# DHAR Dehydroascorbate reductase, Triticum aestivum

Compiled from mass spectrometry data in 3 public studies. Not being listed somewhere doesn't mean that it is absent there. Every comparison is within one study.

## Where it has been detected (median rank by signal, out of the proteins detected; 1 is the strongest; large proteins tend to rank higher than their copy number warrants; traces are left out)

• root: #69 of 6100 (1 study)

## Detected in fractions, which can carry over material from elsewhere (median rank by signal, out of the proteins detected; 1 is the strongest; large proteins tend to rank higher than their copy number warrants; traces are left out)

• grain flour, salt-soluble albumin and globulin extract: #44 of 180 (1 study)
• grain flour, albumin/globulin extract: #100 of 430 (1 study)